**Protein composition of lipid droplets purified from human THP-1-derived macrophages (1 to 261 of 1570)**

Macrophages store excess lipid in cytoplasmic lipid droplets, which in atherosclerosis turns them into foam cells. Droplets were isolated by fractionation from macrophages derived from the THP-1 monocytic line, and their proteins were ranked by estimated molar abundance.

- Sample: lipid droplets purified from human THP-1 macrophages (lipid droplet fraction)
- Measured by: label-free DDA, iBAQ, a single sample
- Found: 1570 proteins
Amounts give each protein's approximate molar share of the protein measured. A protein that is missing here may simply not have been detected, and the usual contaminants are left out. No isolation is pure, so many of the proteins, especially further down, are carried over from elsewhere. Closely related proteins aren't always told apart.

Perilipin-2 (PLIN2): 9.8%, known location: membrane and lipid droplet; Ras-related protein Rab-7a (RAB7A): 4.5%, known location: cytoplasmic vesicle and phagosome membrane; Ras-related protein Rab-1A (RAB1A): 4.1%, known location: Golgi and endoplasmic reticulum; Perilipin-3 (PLIN3): 4%, known location: lipid droplet and endosome membrane; Ras-related protein Rab-18 (RAB18): 2.5%, known location: endoplasmic reticulum and Golgi; Actin, cytoplasmic 2 (ACTG1): 2.4%, known location: cytoplasm and cytoskeleton; Thiol S-methyltransferase TMT1B (TMT1B): 2.2%, known location: endoplasmic reticulum and lipid droplet; NADH-cytochrome b5 reductase 3 (CYB5R3): 2.1%, known location: endoplasmic reticulum and mitochondrion; Estradiol 17-beta-dehydrogenase 11 (HSD17B11): 2%, known location: endoplasmic reticulum and lipid droplet; Tumor protein D54 (TPD52L2): 1.9%; Adenylyl cyclase-associated protein 1 (CAP1): 1.7%, known location: cell membrane; Thiol S-methyltransferase TMT1A (TMT1A): 1.4%, known location: lipid droplet and endoplasmic reticulum; Ras-related protein Rab-5C (RAB5C): 1.3%, known location: cell membrane and early endosome membrane; Ras-related protein Rab-11B (RAB11B): 1.3%, known location: recycling endosome membrane and cytoplasmic vesicle; Fatty acid CoA ligase Acsl3 (ACSL3): 1.2%, known location: mitochondrion and peroxisome; Ubiquitin-conjugating enzyme E2 G2 (UBE2G2): 1.2%, known location: endoplasmic reticulum and lipid droplet; Ras-related protein Rab-14 (RAB14): 1.1%, known location: recycling endosome and early endosome membrane; Ras-related protein Rab-1B (RAB1B/RAB1C): 1%, known location: cytoplasm and membrane; Ras-related protein Rab-2A (RAB2A): 0.97%, known location: endoplasmic reticulum and melanosome; Ras-related protein Rab-10 (RAB10): 0.92%, known location: cytoplasmic vesicle membrane and Golgi; Protein disulfide-isomerase (P4HB): 0.88%, known location: endoplasmic reticulum and melanosome; Sterol-4-alpha-carboxylate 3-dehydrogenase, decarboxylating (NSDHL): 0.83%, known location: endoplasmic reticulum and lipid droplet; Endoplasmic reticulum chaperone BiP (HSPA5): 0.78%, known location: endoplasmic reticulum and melanosome; Tumor protein D52 (TPD52): 0.77%; Tubulin alpha-1B chain (TUBA1B): 0.66%, known location: cytoplasm and cytoskeleton; Prostaglandin G/H synthase 1 (PTGS1): 0.63%, known location: microsome membrane and endoplasmic reticulum; Tubulin beta-4B chain (TUBB4B): 0.63%, known location: cytoplasm and cytoskeleton; UPF0598 protein C8orf82 (C8orf82): 0.62%; B-cell receptor-associated protein 31 (BCAP31): 0.61%, known location: endoplasmic reticulum; Apolipoprotein B receptor (APOBR): 0.58%, known location: cell membrane.
Lipid droplet-regulating VLDL assembly factor AUP1 (AUP1): 0.58%, known location: endoplasmic reticulum and lipid droplet; Protein disulfide-isomerase A3 (PDIA3): 0.55%, known location: endoplasmic reticulum and melanosome; Ras-related protein Rab-6A (RAB6A): 0.54%, known location: Golgi and cytoplasmic vesicle; Ubiquitin-ribosomal protein eS31 fusion protein (RPS27A): 0.52%, known location: cytoplasm and nucleus; Peptidyl-prolyl cis-trans isomerase B (PPIB): 0.52%, known location: virion and endoplasmic reticulum; FAS-associated factor 2 (FAF2): 0.52%, known location: cytoplasm and lipid droplet; Ras-related protein Rab-8A (RAB8A): 0.5%, known location: cell membrane and Golgi; Short-chain dehydrogenase/reductase 3 (DHRS3): 0.49%, known location: membrane; Ras-related protein Rap-1b (RAP1B/RAP1BL): 0.46%, known location: cell membrane and cytoplasm; CAAX prenyl protease 1 homolog (ZMPSTE24): 0.45%, known location: endoplasmic reticulum and nucleus; Elongation factor 1-alpha 1 (EEF1A1/EEF1A1P5): 0.44%, known location: cytoplasm and nucleus; Endoplasmic reticulum resident protein 29 (ERP29): 0.44%, known location: endoplasmic reticulum and melanosome; F-actin-capping protein subunit beta (CAPZB): 0.44%; Protein disulfide-isomerase A6 (PDIA6): 0.41%, known location: endoplasmic reticulum and cell membrane; Calreticulin (CALR): 0.38%, known location: endoplasmic reticulum and cytoplasm; Endoplasmin (HSP90B1): 0.38%, known location: endoplasmic reticulum and sarcoplasmic reticulum lumen; Cell division control protein 42 homolog (CDC42): 0.38%, known location: cell membrane and cytoplasm; Lysophosphatidylcholine acyltransferase 2 (LPCAT2): 0.38%, known location: endoplasmic reticulum and Golgi; Integrin beta-2 (ITGB2): 0.37%, known location: cell membrane and membrane raft; F-actin-capping protein subunit alpha-1 (CAPZA1): 0.36%, known location: cytoplasm and cytoskeleton; Ras-related protein Rab-21 (RAB21): 0.36%, known location: endoplasmic reticulum and Golgi; Ras-related C3 botulinum toxin substrate 1 (RAC1): 0.36%, known location: cell membrane and melanosome; Ras-related protein Rab-31 (RAB31): 0.35%, known location: Golgi and early endosome; Histone H2A type 2-C (H2AC20/H2AC18): 0.35%, known location: nucleus and chromosome; Diacylglycerol O-acyltransferase 1 (DGAT1): 0.35%, known location: endoplasmic reticulum; Small ribosomal subunit protein eS27 (RPS27): 0.34%, known location: cytoplasm and nucleus; Ras-related protein Rab-8B (RAB8B): 0.33%, known location: cell membrane and cytoplasmic vesicle; 3-keto-steroid reductase/17-beta-hydroxysteroid dehydrogenase 7 (HSD17B7): 0.33%, known location: endoplasmic reticulum; Large ribosomal subunit protein uL14 (RPL23): 0.32%, known location: cytoplasm; Dehydrogenase/reductase SDR family member 1 (DHRS1): 0.32%, known location: endoplasmic reticulum.
Calnexin (CANX): 0.31%, known location: endoplasmic reticulum and mitochondrion; Saccharopine dehydrogenase-like oxidoreductase (SCCPDH): 0.31%; Rho-related GTP-binding protein RhoC (RHOC): 0.31%, known location: cell membrane and cleavage furrow; Synaptic vesicle membrane protein VAT-1 homolog (VAT1): 0.3%, known location: cytoplasm and mitochondrion; Catechol O-methyltransferase (COMT): 0.3%, known location: cytoplasm and cell membrane; Rho-related GTP-binding protein RhoG (RHOG): 0.28%, known location: cell membrane; Squalene monooxygenase (SQLE): 0.27%, known location: microsome membrane and endoplasmic reticulum; Heat shock cognate 71 kDa protein (HSPA8): 0.26%, known location: cytoplasm and melanosome; Heat shock protein HSP 90-beta (HSP90AB1): 0.26%, known location: cytoplasm and melanosome; Lipid droplet-associated hydrolase (LDAH): 0.25%, known location: lipid droplet and endoplasmic reticulum; Long-chain-fatty-acid--CoA ligase 4 (ACSL4): 0.23%, known location: mitochondrion and peroxisome; Lanosterol synthase (LSS): 0.22%, known location: endoplasmic reticulum; High affinity immunoglobulin epsilon receptor subunit gamma (FCER1G): 0.22%, known location: cell membrane; Ras-related protein Rab-32 (RAB32): 0.21%, known location: mitochondrion and cytoplasmic vesicle; Long-chain-fatty-acid--CoA ligase 1 (ACSL1): 0.21%, known location: mitochondrion and peroxisome; Large ribosomal subunit protein eL18 (RPL18): 0.21%, known location: cytoplasm and cytosol; Cytosolic phospholipase A2 gamma (PLA2G4C): 0.21%, known location: cell membrane and endoplasmic reticulum; Thioredoxin domain-containing protein 12 (TXNDC12): 0.2%, known location: endoplasmic reticulum; Dolichyl-diphosphooligosaccharide--protein glycosyltransferase subunit 1 (RPN1): 0.2%, known location: endoplasmic reticulum and melanosome; Inactive ubiquitin thioesterase OTULINL (OTULINL): 0.2%, known location: cytoplasm and endoplasmic reticulum; Very-long-chain 3-oxoacyl-CoA reductase (HSD17B12): 0.2%, known location: endoplasmic reticulum; Ras-related C3 botulinum toxin substrate 2 (RAC2): 0.19%, known location: cytoplasm; Small ribosomal subunit protein uS13 (RPS18): 0.19%, known location: cytoplasm; Glucosidase 2 subunit beta (PRKCSH): 0.19%, known location: endoplasmic reticulum; Ras-related protein Rab-5B (RAB5B): 0.19%, known location: cell membrane and early endosome membrane; Retinol dehydrogenase 10 (RDH10): 0.18%, known location: microsome membrane and endoplasmic reticulum; Inositol 1,4,5-triphosphate receptor associated 2 (IRAG2): 0.17%, known location: cytoplasm and endoplasmic reticulum; Receptor expression-enhancing protein 5 (REEP5): 0.17%, known location: endoplasmic reticulum and sarcoplasmic reticulum membrane; Large ribosomal subunit protein P2 (RPLP2): 0.17%; Cathepsin D (CTSD): 0.17%, known location: lysosome and melanosome.
Peroxisomal multifunctional enzyme type 2 (HSD17B4): 0.16%, known location: peroxisome; Calmodulin-3 (CALM3/CALM2/CALM1): 0.16%, known location: cytoplasm and cytoskeleton; Ras-related protein Rab-5A (RAB5A): 0.16%, known location: cell membrane and early endosome membrane; Leucine-rich repeat-containing protein 59 (LRRC59): 0.16%, known location: microsome membrane and endoplasmic reticulum; ADP/ATP translocase 3 (SLC25A6): 0.15%, known location: mitochondrion and membrane; Vesicular integral-membrane protein VIP36 (LMAN2): 0.15%, known location: endoplasmic reticulum and Golgi; ELMO domain-containing protein 2 (ELMOD2): 0.15%; Signal peptide peptidase (HM13): 0.14%, known location: endoplasmic reticulum and membrane; Ras-related protein Ral-B (RALB): 0.14%, known location: cell membrane and midbody; Reticulon-4 (RTN4): 0.14%, known location: endoplasmic reticulum and cell membrane; Choline-phosphate cytidylyltransferase A (PCYT1A): 0.14%, known location: cytoplasm and cytosol; Neutral alpha-glucosidase AB (GANAB): 0.14%, known location: endoplasmic reticulum and Golgi; Clathrin interactor 1 (CLINT1): 0.14%, known location: cytoplasm and perinuclear region; Erlin-2 (ERLIN2): 0.13%, known location: endoplasmic reticulum; Vesicle-trafficking protein SEC22b (SEC22B): 0.13%, known location: endoplasmic reticulum and Golgi; PRA1 family protein 3 (ARL6IP5): 0.13%, known location: endoplasmic reticulum and cell membrane; Ras-related protein Rab-7b (RAB7B): 0.13%, known location: late endosome and lysosome; Hypoxia up-regulated protein 1 (HYOU1): 0.13%, known location: endoplasmic reticulum; Lysophosphatidylcholine acyltransferase 1 (LPCAT1): 0.12%, known location: endoplasmic reticulum and Golgi; Small ribosomal subunit protein uS9 (RPS16): 0.12%, known location: cytoplasm and nucleus; F-actin-capping protein subunit alpha-2 (CAPZA2): 0.12%; Protein disulfide-isomerase A4 (PDIA4): 0.12%, known location: endoplasmic reticulum and melanosome; Large ribosomal subunit protein eL28 (RPL28): 0.12%, known location: cytoplasm; Tubulin beta-3 chain (TUBB3): 0.12%, known location: cytoplasm and cytoskeleton; Lipid droplet assembly factor 1 (LDAF1): 0.12%; Transmembrane protein 33 (TMEM33): 0.12%, known location: endoplasmic reticulum and melanosome; Large ribosomal subunit protein uL4 (RPL4): 0.11%, known location: cytoplasm; CD63 antigen (CD63): 0.11%, known location: cell membrane and lysosome; Large ribosomal subunit protein eL13 (RPL13): 0.11%, known location: cytoplasm; UBX domain-containing protein 4 (UBXN4): 0.11%, known location: endoplasmic reticulum and nucleus.
Thioredoxin-related transmembrane protein 1 (TMX1): 0.11%, known location: endoplasmic reticulum and mitochondrion; Moesin (MSN): 0.11%, known location: cell membrane and cytoplasm; 60 kDa heat shock protein, mitochondrial (HSPD1): 0.11%, known location: mitochondrion; Large ribosomal subunit protein uL30 (RPL7): 0.11%, known location: cytoplasm; Vesicle-associated membrane protein-associated protein A (VAPA): 0.1%, known location: endoplasmic reticulum and cell membrane; Extended synaptotagmin-1 (ESYT1): 0.1%, known location: endoplasmic reticulum and cell membrane; Ras-related protein Rab-9A (RAB9A): 0.1%, known location: cell membrane and endoplasmic reticulum; Patatin-like phospholipase domain-containing protein 2 (PNPLA2): 0.1%, known location: lipid droplet and cell membrane; Non-selective voltage-gated ion channel VDAC1 (VDAC1): 0.1%, known location: mitochondrion and cell membrane; Large ribosomal subunit protein uL13 (RPL13A): 0.099%, known location: cytoplasm; GTPase IMAP family member 2 (GIMAP2): 0.098%, known location: lipid droplet; Endoplasmic reticulum resident protein 44 (ERP44): 0.098%, known location: endoplasmic reticulum; Intermembrane lipid transfer protein VPS13C (VPS13C): 0.097%, known location: mitochondrion and lipid droplet; Ras-related protein Rab-4A (RAB4A): 0.097%, known location: membrane and cytoplasm; Proteasome activator complex subunit 2 (PSME2): 0.096%; Calcineurin B homologous protein 1 (CHP1): 0.095%, known location: nucleus and cytoplasm; Protein transport protein Sec61 subunit beta (SEC61B): 0.094%, known location: endoplasmic reticulum; Arachidonate 5-lipoxygenase-activating protein (ALOX5AP): 0.094%, known location: nucleus and endoplasmic reticulum; Large ribosomal subunit protein eL32 (RPL32): 0.094%, known location: cytoplasm; Large ribosomal subunit protein eL8 (RPL7A): 0.094%, known location: cytoplasm; ATP synthase F(1) complex subunit alpha, mitochondrial (ATP5F1A): 0.093%, known location: mitochondrion and cell membrane; Transmembrane emp24 domain-containing protein 5 (TMED5): 0.092%, known location: endoplasmic reticulum and Golgi; Sarcoplasmic/endoplasmic reticulum calcium ATPase 2 (ATP2A2): 0.09%, known location: endoplasmic reticulum and sarcoplasmic reticulum membrane; Epoxide hydrolase 4 (EPHX4): 0.09%, known location: membrane; Polyprenol dehydrogenase (DHRSX): 0.089%, known location: lipid droplet and secreted; Plastin-2 (LCP1): 0.088%, known location: cytoplasm and cytoskeleton; Ras-related protein Rap-1A (RAP1A): 0.088%, known location: cell membrane and cytoplasm; Large ribosomal subunit protein eL27 (RPL27): 0.088%, known location: cytoplasm and cytosol; Beta-2-microglobulin (B2M): 0.087%, known location: secreted and cell surface; Small ribosomal subunit protein eS25 (RPS25): 0.086%, known location: cytoplasm.
Guanine nucleotide-binding protein G(i) subunit alpha-2 (GNAI2): 0.086%, known location: cytoplasm and cytoskeleton; Dolichyl-diphosphooligosaccharide--protein glycosyltransferase subunit 2 (RPN2): 0.085%, known location: endoplasmic reticulum; 1-acylglycerol-3-phosphate O-acyltransferase ABHD5 (ABHD5): 0.084%, known location: cytoplasm and lipid droplet; Guanine nucleotide-binding protein G(I)/G(S)/G(T) subunit beta-2 (GNB2): 0.084%, known location: cytoplasm and perinuclear region; Small ribosomal subunit protein eS8 (RPS8): 0.084%, known location: cytoplasm and membrane; Large ribosomal subunit protein uL1 (RPL10A): 0.083%, known location: cytoplasm; UPF0729 protein C18orf32 (C18orf32): 0.082%, known location: endoplasmic reticulum and lipid droplet; Liver carboxylesterase 1 (CES1): 0.082%, known location: endoplasmic reticulum and cytoplasm; Ras-related protein Rab-7L1 (RAB29): 0.081%, known location: cell membrane and cytoplasm; Ras-related protein Rab-35 (RAB35): 0.08%, known location: cell membrane and membrane; Vesicle-associated membrane protein 8 (VAMP8): 0.08%, known location: lysosome and early endosome membrane; Membrane-associated progesterone receptor component 1 (PGRMC1): 0.08%, known location: microsome membrane and smooth endoplasmic reticulum membrane; Protein YIPF5 (YIPF5): 0.08%, known location: endoplasmic reticulum and Golgi; Apolipoprotein E (APOE): 0.078%, known location: secreted and extracellular space; Transmembrane emp24 domain-containing protein 10 (TMED10): 0.078%, known location: endoplasmic reticulum and Golgi; NADPH--cytochrome P450 reductase (POR): 0.078%, known location: endoplasmic reticulum; Probable glutathione peroxidase 8 (GPX8): 0.077%, known location: membrane; Large ribosomal subunit protein eL14 (RPL14): 0.077%, known location: cytoplasm; Lysophospholipid acyltransferase LPCAT4 (LPCAT4): 0.077%, known location: endoplasmic reticulum; Myeloid-derived growth factor (MYDGF): 0.075%, known location: secreted and endoplasmic reticulum; Large ribosomal subunit protein uL10 (RPLP0/RPLP0P6): 0.075%, known location: nucleus and cytoplasm; Small ribosomal subunit protein uS17 (RPS11): 0.074%, known location: cytoplasm and nucleus; Small ribosomal subunit protein eS4, X isoform (RPS4X): 0.074%, known location: cytoplasm and nucleus; Palmitoyl-protein thioesterase 1 (PPT1): 0.072%, known location: lysosome and secreted; ATP synthase F(1) complex subunit beta, mitochondrial (ATP5F1B): 0.071%, known location: mitochondrion; Kynureninase (KYNU): 0.071%, known location: cytoplasm and cytosol; Signal recognition particle receptor subunit beta (SRPRB): 0.071%, known location: endoplasmic reticulum; Protein transport protein Sec61 subunit alpha isoform 1 (SEC61A1/SEC61A2): 0.07%, known location: endoplasmic reticulum; TYRO protein tyrosine kinase-binding protein (TYROBP): 0.07%, known location: cell membrane; Ras-related protein Rab-4B (RAB4B): 0.069%, known location: cell membrane and early endosome membrane.
Protein HTATIP2 (HTATIP2): 0.069%, known location: cytoplasm; Large ribosomal subunit protein uL2 (RPL8): 0.068%, known location: cytoplasm; ADP-ribosylation factor GTPase-activating protein 1 (ARFGAP1): 0.067%, known location: cytoplasm and Golgi; Dolichyl-diphosphooligosaccharide--protein glycosyltransferase 48 kDa subunit (DDOST): 0.067%, known location: endoplasmic reticulum; Signal peptidase complex subunit 3 (SPCS3): 0.066%, known location: endoplasmic reticulum; Large ribosomal subunit protein eL33 (RPL35A): 0.066%, known location: cytoplasm; Apoptosis regulator BAX (BAX): 0.066%, known location: mitochondrion and cytoplasm; Malate dehydrogenase, mitochondrial (MDH2): 0.066%, known location: mitochondrion; Large ribosomal subunit protein eL20 (RPL18A): 0.064%, known location: cytoplasm; BH3-interacting domain death agonist (BID): 0.064%, known location: cytoplasm and mitochondrion; Microsomal glutathione S-transferase 1 (MGST1): 0.063%, known location: endoplasmic reticulum and mitochondrion; Delta(14)-sterol reductase LBR (LBR): 0.061%, known location: nucleus and endoplasmic reticulum; Large ribosomal subunit protein eL34 (RPL34): 0.061%, known location: cytoplasm and cytosol; Solute carrier family 25 member 3 (SLC25A3): 0.061%, known location: mitochondrion; Ras-related protein Rab-13 (RAB13): 0.06%, known location: cell membrane and cytoplasmic vesicle membrane; Large ribosomal subunit protein uL3 (RPL3): 0.06%, known location: nucleus and nucleolus; Ragulator complex protein LAMTOR1 (LAMTOR1): 0.06%, known location: lysosome and late endosome membrane; Large ribosomal subunit protein eL29 (RPL29): 0.06%, known location: cytoplasm; Dolichol-phosphate mannosyltransferase subunit 3 (DPM3): 0.06%, known location: endoplasmic reticulum; Serpin H1 (SERPINH1): 0.059%, known location: endoplasmic reticulum; ADP-ribosylation factor 1 (ARF1/ARF3): 0.059%, known location: Golgi and synapse; Large ribosomal subunit protein eL19 (RPL19): 0.059%, known location: cytoplasm; Large ribosomal subunit protein uL5 (RPL11): 0.059%, known location: nucleus and nucleolus; Phosphatidylinositol-3-phosphatase SAC1 (SACM1L): 0.059%, known location: endoplasmic reticulum and Golgi; SPATS2-like protein (SPATS2L): 0.058%, known location: cytoplasm and nucleus; Calcium load-activated calcium channel (TMCO1): 0.058%, known location: endoplasmic reticulum and Golgi; Peroxiredoxin-4 (PRDX4): 0.057%, known location: cytoplasm and endoplasmic reticulum; Transmembrane emp24 domain-containing protein 9 (TMED9): 0.057%, known location: endoplasmic reticulum and Golgi; Syntenin-1 (SDCBP): 0.057%, known location: cell junction and focal adhesion; Peptidyl-prolyl cis-trans isomerase FKBP2 (FKBP2): 0.056%, known location: endoplasmic reticulum.
Very-long-chain enoyl-CoA reductase (TECR): 0.056%, known location: endoplasmic reticulum; Sterol carrier protein 2 (SCP2): 0.056%, known location: peroxisome and cytoplasm; Mesencephalic astrocyte-derived neurotrophic factor (MANF): 0.055%, known location: secreted and endoplasmic reticulum; Pentatricopeptide repeat-containing protein 1, mitochondrial (PTCD1): 0.055%, known location: mitochondrion; Large ribosomal subunit protein uL29 (RPL35): 0.055%, known location: cytoplasm; G0/G1 switch protein 2 (G0S2): 0.054%, known location: mitochondrion; Small ribosomal subunit protein uS7 (RPS5): 0.054%, known location: cytoplasm and nucleus; Proteasome activator complex subunit 1 (PSME1): 0.053%; Spermatogenesis-associated protein 7 (SPATA7): 0.052%, known location: cytoplasm and cytoskeleton; ADP-ribosylation factor-like protein 6-interacting protein 1 (ARL6IP1): 0.052%, known location: endomembrane system and endoplasmic reticulum; Dolichyl-phosphate beta-glucosyltransferase (ALG5): 0.051%, known location: endoplasmic reticulum; Large ribosomal subunit protein eL21 (RPL21): 0.051%, known location: cytoplasm and cytosol; Stromal membrane-associated protein 2 (SMAP2): 0.051%, known location: cytoplasm; Large ribosomal subunit protein uL11 (RPL12): 0.05%, known location: cytoplasm; Small ribosomal subunit protein eS7 (RPS7): 0.05%, known location: cytoplasm and cytoskeleton; Lysosome membrane protein 2 (SCARB2): 0.049%, known location: lysosome; Large ribosomal subunit protein eL6 (RPL6): 0.049%, known location: cytoplasm and cytosol; Ribosomal protein L10 (RPL10): 0.048%; Protein canopy homolog 3 (CNPY3): 0.048%, known location: endoplasmic reticulum; Poly(rC)-binding protein 1 (PCBP1): 0.047%, known location: nucleus and cytoplasm; Secretory carrier-associated membrane protein 2 (SCAMP2): 0.047%, known location: Golgi and recycling endosome membrane; Dehydrodolichyl diphosphate synthase complex subunit NUS1 (NUS1): 0.046%, known location: endoplasmic reticulum; Large ribosomal subunit protein eL15 (RPL15): 0.046%, known location: cytoplasm; Signal peptidase complex subunit 1 (SPCS1): 0.046%, known location: endoplasmic reticulum; Large ribosomal subunit protein eL24 (RPL24): 0.046%, known location: cytoplasm; GTPase NRas (NRAS): 0.046%, known location: cell membrane and Golgi; Dolichyl-diphosphooligosaccharide--protein glycosyltransferase subunit STT3A (STT3A): 0.046%, known location: endoplasmic reticulum; Small ribosomal subunit protein uS5 (RPS2): 0.045%, known location: cytoplasm and nucleus; Protein ERGIC-53 (LMAN1): 0.045%, known location: endoplasmic reticulum and Golgi; Small ribosomal subunit protein uS15 (RPS13): 0.045%, known location: cytoplasm and nucleus.
Signal recognition particle receptor subunit alpha (SRPRA): 0.045%, known location: endoplasmic reticulum; Gamma-interferon-inducible lysosomal thiol reductase (IFI30): 0.045%, known location: secreted and lysosome; Non-selective voltage-gated ion channel VDAC2 (VDAC2): 0.045%, known location: mitochondrion and membrane; Very long chain fatty acid elongase 1 (ELOVL1): 0.045%, known location: endoplasmic reticulum; Guanine nucleotide-binding protein G(I)/G(S)/G(T) subunit beta-1 (GNB1): 0.044%; Ras-related protein Rab-43 (RAB43): 0.044%, known location: cytoplasmic vesicle and phagosome; Translocon-associated protein subunit gamma (SSR3): 0.043%, known location: endoplasmic reticulum; 3-beta-hydroxysteroid-Delta(8),Delta(7)-isomerase (EBP): 0.043%, known location: endoplasmic reticulum and nucleus; Signal peptidase complex subunit 2 (SPCS2): 0.043%, known location: endoplasmic reticulum; Cytochrome b-245 light chain (CYBA): 0.043%, known location: cell membrane; CDGSH iron-sulfur domain-containing protein 2 (CISD2): 0.043%, known location: endoplasmic reticulum and mitochondrion; Transforming protein RhoA (RHOA): 0.042%, known location: cell membrane and cytoplasm; Dehydrodolichyl diphosphate synthase complex subunit DHDDS (DHDDS): 0.042%, known location: endoplasmic reticulum; Stress-70 protein, mitochondrial (HSPA9): 0.042%, known location: mitochondrion and nucleus; Ras-related protein Rab-27A (RAB27A): 0.042%, known location: membrane and melanosome; Tapasin (TAPBP): 0.041%, known location: endoplasmic reticulum; Protein RER1 (RER1): 0.041%, known location: Golgi; Catalase (CAT): 0.04%, known location: peroxisome; Protein LYRIC (MTDH): 0.04%, known location: endoplasmic reticulum and nucleus; Fermitin family homolog 3 (FERMT3): 0.04%, known location: cell projection and podosome; Large ribosomal subunit protein uL15 (RPL27A): 0.04%, known location: cytoplasm.

Perilipin-2, the main droplet coat protein in macrophages, leads, with perilipin-3, RAB18 and many other Rab GTPases, ACSL3, HSD17B11, the methyltransferases TMT1A and TMT1B, and AUP1 and UBE2G2, all established droplet residents. Abundant ER proteins (BiP, PDI family, calreticulin) and some plasma membrane proteins such as integrin beta-2 show that the fraction carries membrane contacts or contaminants. Actin and its regulators are also prominent.